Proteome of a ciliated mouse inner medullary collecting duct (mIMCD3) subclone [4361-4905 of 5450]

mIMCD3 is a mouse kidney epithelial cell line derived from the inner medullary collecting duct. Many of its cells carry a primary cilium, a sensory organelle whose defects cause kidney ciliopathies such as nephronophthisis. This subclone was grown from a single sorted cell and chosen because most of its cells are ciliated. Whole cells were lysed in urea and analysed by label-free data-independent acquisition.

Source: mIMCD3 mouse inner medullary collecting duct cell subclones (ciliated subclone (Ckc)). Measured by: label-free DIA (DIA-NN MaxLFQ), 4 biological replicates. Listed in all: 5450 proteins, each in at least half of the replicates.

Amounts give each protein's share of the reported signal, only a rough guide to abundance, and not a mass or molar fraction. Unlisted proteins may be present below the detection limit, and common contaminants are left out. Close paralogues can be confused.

- Rab3d; 15 ppm
- Rtf2; 15 ppm
- Map2k1; 15 ppm
- Trafd1; 15 ppm
- Sdad1; 15 ppm
- Mpp2; 15 ppm
- Mthfsd; 15 ppm
- E2f4; 15 ppm
- Tmem43; 15 ppm
- Haus2; 15 ppm
- Pef1; 15 ppm
- rp9; 15 ppm
- Iap; 15 ppm
- Mtfr2; 15 ppm
- Fam83d; 15 ppm
- B4galt4; 15 ppm
- Stim2; 15 ppm
- Acsl3; 15 ppm
- Bid; 15 ppm
- Krr1; 15 ppm
- Pex13; 15 ppm
- Pnpla8; 15 ppm
- Trmt61a; 15 ppm
- Fam171a2; 14 ppm
- Kiaa0319l; 14 ppm
- Thap11; 14 ppm
- Nol12; 14 ppm
- Kti12; 14 ppm
- Sec63; 14 ppm
- Senp7; 14 ppm
- Clcn3; 14 ppm
- Gfer; 14 ppm
- Ciao2a; 14 ppm
- Trappc10; 14 ppm
- Fmn1; 14 ppm
- Coq7; 14 ppm
- Trim47; 14 ppm
- Acad11; 14 ppm
- Mcl1; 14 ppm
- Arrb2; 14 ppm
- Mki67; 14 ppm
- Pik3ca; 14 ppm
- Tnks; 14 ppm
- Fbxl6; 14 ppm
- Myo19; 14 ppm
- Zfp36l1; 14 ppm
- Pdp1; 14 ppm
- Dst; 14 ppm
- Tln2; 14 ppm
- Ankmy2; 14 ppm
- Slmap; 14 ppm
- Sh3d19; 14 ppm
- Q91V76 Ester hydrolase C11orf54 homolog; 14 ppm
- Atf2; 14 ppm
- Rnf220; 14 ppm
- Slc25a20; 14 ppm
- Fzd7; 14 ppm
- Tbck; 14 ppm
- Znf770; 14 ppm
- Sema3c; 14 ppm
- Rad51c; 14 ppm
- Znf451; 14 ppm
- Coro2a; 14 ppm
- Lrrc1; 14 ppm
- Dtx2; 14 ppm
- Szrd1; 14 ppm
- Spg11; 14 ppm
- Pcbd2; 14 ppm
- Nde1; 14 ppm
- Spag5; 14 ppm
- Tctn1; 14 ppm
- Vti1a; 14 ppm
- Filip1l; 14 ppm
- Fmnl1; 14 ppm
- Scyl3; 14 ppm
- Mrpl33; 14 ppm
- Med28; 14 ppm
- Heg1; 14 ppm
- Pccb; 14 ppm
- Wdfy3; 14 ppm
- Wdr73; 14 ppm
- Fibp; 14 ppm
- Pank4; 14 ppm
- Atp9b; 14 ppm
- Gclc; 14 ppm
- Smap1; 14 ppm
- Rgp1; 14 ppm
- Tdp1; 14 ppm
- Dhx34; 14 ppm
- Fyco1; 14 ppm
- Idua; 14 ppm
- Cask; 14 ppm
- Use1; 14 ppm
- Amacr; 14 ppm
- Cdc42ep4; 14 ppm
- Atg3; 14 ppm
- Ddx55; 14 ppm
- Ap4b1; 14 ppm
- Zdhhc17; 14 ppm
- Armt1; 14 ppm
- L3hypdh; 14 ppm
- B4galnt1; 14 ppm
- Bsdc1; 14 ppm
- Ankrd54; 14 ppm
- Loxl4; 14 ppm
- Ass1; 14 ppm
- Usp3; 14 ppm
- Tnc; 14 ppm
- Smap; 14 ppm
- Stard3; 14 ppm
- Lgals3bp; 14 ppm
- Siae; 14 ppm
- Hgsnat; 14 ppm
- Ndufa11; 14 ppm
- Snip1; 14 ppm
- Rasa3; 14 ppm
- Arhgap17; 14 ppm
- Ndc1; 14 ppm
- Cog2; 14 ppm
- Map2k7; 13 ppm
- Pds5b; 13 ppm
- Kansl3; 13 ppm
- Mapk8; 13 ppm
- Ift57; 13 ppm
- Kct2; 13 ppm
- Smg8; 13 ppm
- Ttc38; 13 ppm
- Mipol1; 13 ppm
- Rimoc1; 13 ppm
- Mrps35; 13 ppm
- Cbx8; 13 ppm
- Ripk1; 13 ppm
- Tpmt; 13 ppm
- Pwwp3a; 13 ppm
- Wdr6; 13 ppm
- Ppp1r10; 13 ppm
- Mib1; 13 ppm
- Galnt1; 13 ppm
- Atp7a; 13 ppm
- Znf687; 13 ppm
- Dip2a; 13 ppm
- Parp10; 13 ppm
- Gxylt1; 13 ppm
- Ldah; 13 ppm
- Zhx2; 13 ppm
- Atp11a; 13 ppm
- Vps39; 13 ppm
- Mrpl16; 13 ppm
- Uxs1; 13 ppm
- Wasf1; 13 ppm
- Tinf2; 13 ppm
- Pag1; 13 ppm
- Ppp6r1; 13 ppm
- Syap1; 13 ppm
- Cdk12; 13 ppm
- Nkrf; 13 ppm
- Ep300; 13 ppm
- Tpcn1; 13 ppm
- Gpatch11; 13 ppm
- Cenpb; 13 ppm
- Tpst2; 13 ppm
- Pign; 13 ppm
- Ppm1l; 13 ppm
- Cuedc2; 13 ppm
- Itgb6; 13 ppm
- Eml3; 13 ppm
- Srp19; 13 ppm
- Arhgap21; 13 ppm
- Znhit2; 13 ppm
- Pop4; 13 ppm
- Commd1; 13 ppm
- Oxsm; 13 ppm
- Sting1; 13 ppm
- Eif2ak4; 13 ppm
- Vps13c; 13 ppm
- Ap3s2; 13 ppm
- Irf2bp1; 13 ppm
- Nqo2; 13 ppm
- Map4k3; 13 ppm
- Atl3; 13 ppm
- Dhcr24; 13 ppm
- Tbc1d13; 13 ppm
- Dicer1; 13 ppm
- Oscp1; 13 ppm
- Tpd52l1; 13 ppm
- Ubr7; 13 ppm
- Dpcd; 13 ppm
- Kctd9; 13 ppm
- Arfip2; 13 ppm
- Epdr1; 13 ppm
- Them6; 13 ppm
- Daam1; 13 ppm
- Mastl; 13 ppm
- Ada; 13 ppm
- Fam76b; 13 ppm
- Ubr1; 13 ppm
- Glt8d1; 13 ppm
- Ddb2; 13 ppm
- Lgr4; 13 ppm
- Gdpd1; 13 ppm
- Mettl3; 13 ppm
- Cyb5r1; 13 ppm
- Aup1; 13 ppm
- Dph7; 13 ppm
- Aldoc; 13 ppm
- Ulk1; 13 ppm
- Pla2g7; 13 ppm
- Cdkn1b; 13 ppm
- Nhlrc3; 13 ppm
- Herc2; 13 ppm
- Ankrd49; 13 ppm
- Lmbrd2; 13 ppm
- Kif18b; 13 ppm
- Aff4; 13 ppm
- Atxn1l; 13 ppm
- Med27; 13 ppm
- Ccnb1; 13 ppm
- Mbd2; 12 ppm
- Atg101; 12 ppm
- Fpgs; 12 ppm
- Stard7; 12 ppm
- Ccdc51; 12 ppm
- Brd8; 12 ppm
- Zc3h11a; 12 ppm
- Noa1; 12 ppm
- Dgkd; 12 ppm
- Hus1; 12 ppm
- Ifi30; 12 ppm
- Tulp3; 12 ppm
- Stk38; 12 ppm
- Relb; 12 ppm
- Mindy1; 12 ppm
- Tpp1; 12 ppm
- Dpp8; 12 ppm
- Mmaa; 12 ppm
- Gle1; 12 ppm
- Ppp1r35; 12 ppm
- Spint2; 12 ppm
- Zfyve19; 12 ppm
- Ilvbl; 12 ppm
- Pkp3; 12 ppm
- Prkd2; 12 ppm
- Znf592; 12 ppm
- Gpn3; 12 ppm
- Rap1gap; 12 ppm
- Rilpl1; 12 ppm
- Tnrc6b; 12 ppm
- Med12; 12 ppm
- Zbed6; 12 ppm
- Sec22a; 12 ppm
- Cdc42ep2; 12 ppm
- Zfpm2; 12 ppm
- Plekho1; 12 ppm
- Aldh3b1; 12 ppm
- Banp; 12 ppm
- Pick1; 12 ppm
- Mettl18; 12 ppm
- Wdtc1; 12 ppm
- Exoc5; 12 ppm
- Ehbp1; 12 ppm
- Cnksr3; 12 ppm
- Ttyh3; 12 ppm
- Traf3ip1; 12 ppm
- Ccdc186; 12 ppm
- Srbd1; 12 ppm
- Khdc4; 12 ppm
- Pitpnc1; 12 ppm
- Dock5; 12 ppm
- Mplkip; 12 ppm
- Tab2; 12 ppm
- Dtx3l; 12 ppm
- Mbp; 12 ppm
- Commd5; 12 ppm
- Polr3f; 12 ppm
- Sik3; 12 ppm
- Sin3b; 12 ppm
- Smg6; 12 ppm
- Asap1; 12 ppm
- Kdm6a; 12 ppm
- Rabep1; 12 ppm
- Sqle; 12 ppm
- Dffa; 12 ppm
- Gripap1; 12 ppm
- Arhgap18; 12 ppm
- Eif4e2; 12 ppm
- Mapkap1; 12 ppm
- Ercc2; 12 ppm
- Gpc6; 12 ppm
- Slc35e1; 12 ppm
- Ankib1; 12 ppm
- Ccdc90b; 12 ppm
- Pdgfd; 12 ppm
- FRRS1; 12 ppm
- Rufy2; 12 ppm
- Ints6; 12 ppm
- Pstpip2; 12 ppm
- Afap1l1; 12 ppm
- Kansl2; 12 ppm
- Sec14l2; 12 ppm
- Fadd; 12 ppm
- Bcas3; 12 ppm
- Clcc1; 12 ppm
- Slfn9; 12 ppm
- Sh3pxd2b; 12 ppm
- Chd1l; 12 ppm
- Trub1; 12 ppm
- Itfg1; 12 ppm
- Ehbp1l1; 12 ppm
- Naf1; 12 ppm
- Ngrn; 12 ppm
- Exog; 12 ppm
- Ift70a2/Ift70a1/Ift70b; 12 ppm
- Tfap2a; 12 ppm
- Coil; 12 ppm
- Wdr19; 12 ppm
- Nemf; 12 ppm
- Trps1; 12 ppm
- Tmem176b; 12 ppm
- Mnd1; 12 ppm
- Znf106; 12 ppm
- Zzz3; 11 ppm
- Fem1c; 11 ppm
- Ttc21b; 11 ppm
- L3mbtl2; 11 ppm
- P3h4; 11 ppm
- Papss2; 11 ppm
- Grk6; 11 ppm
- Phlda3; 11 ppm
- Helb; 11 ppm
- Usp34; 11 ppm
- Syf2; 11 ppm
- Abcb10; 11 ppm
- Men1; 11 ppm
- Tfdp1; 11 ppm
- Gpatch1; 11 ppm
- Arhgap22; 11 ppm
- Aldh1a2; 11 ppm
- Cep152; 11 ppm
- Cfap298; 11 ppm
- Crim1; 11 ppm
- Plcg2; 11 ppm
- Ttc19; 11 ppm
- Ccdc117; 11 ppm
- Lrrk1; 11 ppm
- Spg7; 11 ppm
- Dnph1; 11 ppm
- Itpr3; 11 ppm
- Gga3; 11 ppm
- Ndufs4; 11 ppm
- Lamtor5; 11 ppm
- Ing4; 11 ppm
- Prpf18; 11 ppm
- Ppp4r3b; 11 ppm
- Ubac1; 11 ppm
- Pms2; 11 ppm
- Mtpap; 11 ppm
- Cars2; 11 ppm
- Commd6; 11 ppm
- Med6; 11 ppm
- Parg; 11 ppm
- Ntpcr; 11 ppm
- Clptm1; 11 ppm
- Itm2c; 11 ppm
- Pla2g12a; 11 ppm
- Mtcl1; 11 ppm
- Timm29; 11 ppm
- Pik3c3; 11 ppm
- Lin54; 11 ppm
- Slc22a23; 11 ppm
- Stard13; 11 ppm
- Cnnm4; 11 ppm
- Rab13; 11 ppm
- Plekhf2; 11 ppm
- Mfn2; 11 ppm
- Fbln1; 11 ppm
- Ociad2; 11 ppm
- DSCC1; 11 ppm
- Rangrf; 11 ppm
- Eva1b; 11 ppm
- Sirt1; 11 ppm
- C3; 11 ppm
- Alg5; 11 ppm
- Rab4b; 11 ppm
- Mkrn2; 11 ppm
- Pogz; 11 ppm
- Tm9sf1; 11 ppm
- Txnrd3; 11 ppm
- Sirt4; 11 ppm
- Trmt1l; 11 ppm
- Map7d1; 11 ppm
- Smg1; 11 ppm
- Eif4g3; 11 ppm
- Mrps14; 11 ppm
- Pnpo; 11 ppm
- Crtc2; 11 ppm
- Ncoa6; 11 ppm
- Zmym3; 11 ppm
- Psme4; 11 ppm
- Ift122; 11 ppm
- Myo1e; 11 ppm
- Sos1; 11 ppm
- Mtrf1l; 11 ppm
- Vsnl1; 11 ppm
- Kat6a; 11 ppm
- Mrtfa; 11 ppm
- Map3k11; 11 ppm
- Dhx29; 11 ppm
- Wdr62; 11 ppm
- Aven; 11 ppm
- Ddx28; 11 ppm
- Tpgs1; 11 ppm
- Cep135; 10 ppm
- Pear1; 10 ppm
- Gba2; 10 ppm
- Vps50; 10 ppm
- Mapk4; 10 ppm
- Optn; 10 ppm
- Rbm15b; 10 ppm
- Map3k21; 10 ppm
- Flywch1; 10 ppm
- Abraxas1; 10 ppm
- Appbp2; 10 ppm
- B4gat1; 10 ppm
- Arhgef28; 10 ppm
- Baz1a; 10 ppm
- Klhdc7a; 10 ppm
- Bmpr2; 10 ppm
- Ndufaf5; 10 ppm
- Dnmt3a; 10 ppm
- Arhgap12; 10 ppm
- Fbxo28; 10 ppm
- Ciao3; 10 ppm
- Peg10; 10 ppm
- Adam15; 10 ppm
- Mtr; 10 ppm
- Irak4; 10 ppm
- Stat2; 10 ppm
- Tbc1d9b; 10 ppm
- Gne; 10 ppm
- Ubtd2; 10 ppm
- Wdr59; 10 ppm
- Natd1; 10 ppm
- Wdr81; 10 ppm
- Gpsm1; 10 ppm
- Celsr1; 10 ppm
- Gnpat; 10 ppm
- Zrsr2-ps1; 10 ppm
- Ell; 10 ppm
- Uri1; 10 ppm
- Aifm2; 10 ppm
- Fam133b; 10 ppm
- Fbxl8; 10 ppm
- Tent4b; 10 ppm
- Rbbp8; 10 ppm
- Morf4l1; 10 ppm
- Ndufb1; 10 ppm
- Ccdc120; 10 ppm
- Uqcc1; 10 ppm
- Trpm4; 10 ppm
- Dlgap4; 10 ppm
- Apaf1; 10 ppm
- Ntn1; 10 ppm
- Itga2; 10 ppm
- Gnpnat1; 10 ppm
- Jpt1; 10 ppm
- Piezo1; 10 ppm
- Sphk2; 10 ppm
- Sike1; 9.9 ppm
- Malt1; 9.9 ppm
- Ppp2r2d; 9.9 ppm
- Gabpb2; 9.9 ppm
- Dennd1a; 9.9 ppm
- Bcap29; 9.9 ppm
- Mical3; 9.9 ppm
- Q9CWU4 UPF0690 protein C1orf52 homolog; 9.9 ppm
- Rdh10; 9.9 ppm
- Exoc6; 9.8 ppm
- Lpcat4; 9.8 ppm
- Mettl1; 9.8 ppm
- Vgll4; 9.8 ppm
- Rnd3; 9.8 ppm
- Pbx1; 9.8 ppm
- Pias2; 9.8 ppm
- Arfgap3; 9.8 ppm
- Zfp91; 9.7 ppm
- Desi1; 9.7 ppm
- Nudt14; 9.7 ppm
- Mgat1; 9.7 ppm
- Cnot9; 9.7 ppm
- Ndufs5; 9.7 ppm
- Rrp36; 9.7 ppm
- Gtf2ird1; 9.7 ppm
- Gtf2h3; 9.7 ppm
- Lrrc8d; 9.7 ppm
- Dzip1l; 9.7 ppm
- Ncapd3; 9.7 ppm
- Znf598; 9.7 ppm
- Nfya; 9.7 ppm
- Brd3; 9.6 ppm
- Hsd17b7; 9.6 ppm
- Pafah2; 9.6 ppm
- Pik3r1; 9.6 ppm
- Gtpbp3; 9.6 ppm
- Tmem63b; 9.6 ppm
- Cpm; 9.6 ppm
- Dync2i2; 9.5 ppm
- Becn1; 9.5 ppm
- Setd7; 9.5 ppm
- Itprid2; 9.5 ppm
- Parp9; 9.5 ppm
- Q3U6N9 UPF0488 protein C8orf33 homolog; 9.5 ppm
- Arnt; 9.5 ppm
- Mettl2; 9.5 ppm
- Fgd4; 9.5 ppm
- Rbfa; 9.5 ppm
- Lyrm2; 9.5 ppm
- Cln5; 9.5 ppm
- Pdcd2l; 9.5 ppm
- Stt3b; 9.5 ppm
- Sema5a; 9.4 ppm
- S100a16; 9.4 ppm
- Tuft1; 9.4 ppm
- Ccdc93; 9.4 ppm
- Sidt2; 9.4 ppm
- Suv39h1; 9.4 ppm
- Cenpo; 9.4 ppm
- Tmem177; 9.4 ppm
- Plxnb1; 9.4 ppm
- Abcb6; 9.3 ppm
- Ect2; 9.3 ppm
- Unc5b; 9.3 ppm
- Ajuba; 9.3 ppm
- Znf281; 9.3 ppm
- Tbc1d22a; 9.3 ppm
- Cspp1; 9.3 ppm
- F8a1; 9.3 ppm
- Klhdc2; 9.3 ppm
- Neil1; 9.3 ppm
- Fuca2; 9.2 ppm
- Traf2; 9.2 ppm
- Casp9; 9.2 ppm
- Nceh1; 9.2 ppm
- Mpnd; 9.2 ppm
- Pde4dip; 9.2 ppm
- Klhl7; 9.2 ppm